## Chlorocebus sabaeus Double-strand break repair protein (MRE11)

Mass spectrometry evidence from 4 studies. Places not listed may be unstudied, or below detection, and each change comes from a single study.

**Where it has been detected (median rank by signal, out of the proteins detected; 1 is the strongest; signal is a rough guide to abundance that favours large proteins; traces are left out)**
• Vero E6 cells [no. 1200 of 5100 (2 studies, 640 to 1700)]
• Vero E6 cells (Chlorocebus sabaeus with Severe acute respiratory syndrome coronavirus 2) [no. 1200 of 4400 (3 studies, 950 to 1500)]
• COS-7 cells [no. 1800 of 7900 (1 study)]